PRKAG1 5'-AMP-activated protein kinase subunit gamma-1, Felis catus [A0A2I2UK65]

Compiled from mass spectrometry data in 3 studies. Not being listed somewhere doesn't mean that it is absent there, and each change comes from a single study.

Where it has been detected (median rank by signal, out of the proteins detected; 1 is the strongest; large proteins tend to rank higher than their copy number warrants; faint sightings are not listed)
- oocytes	no. 1300 of 3200 (1 study)
- renal cortex	no. 1400 of 2600 (1 study)
- skeletal muscle	no. 1300 of 2100 (1 study)